**Lrwd1 – Leucine-rich repeat and WD repeat-containing protein 1, Rattus norvegicus**

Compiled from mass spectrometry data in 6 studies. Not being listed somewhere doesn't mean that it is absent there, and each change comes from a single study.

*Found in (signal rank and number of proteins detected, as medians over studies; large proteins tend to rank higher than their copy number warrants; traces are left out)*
* RCS cells  #1600 of 3400 (1 study)
* thymus  #2000 of 3800 (1 study)
* spermatocytes  #2200 of 4300 (1 study)
* spermatids  #2300 of 4200 (1 study)
* Sertoli cells  #2900 of 4400 (1 study)
* INS-1 cells  #3200 of 5000 (1 study)
* heart primordium  #4000 of 7200 (1 study)
* INS-1E cells  #5500 of 10000 (1 study)
* primitive heart tube  #4800 of 7100 (1 study)

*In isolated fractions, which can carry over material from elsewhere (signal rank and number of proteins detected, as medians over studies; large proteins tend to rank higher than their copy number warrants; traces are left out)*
* INS-1E cells, nucleus  #2300 of 9300 (1 study)

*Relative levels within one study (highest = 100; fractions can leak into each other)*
* fractions of INS-1E cells: nucleus 100, membranes 45, whole 19

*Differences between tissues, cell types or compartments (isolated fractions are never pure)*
* membrane fraction vs total lysate [Rattus norvegicus INS-1E cells]: 1.9x higher (n=3)
* nucleus vs total lysate [Rattus norvegicus INS-1E cells]: 4.9x higher (n=3)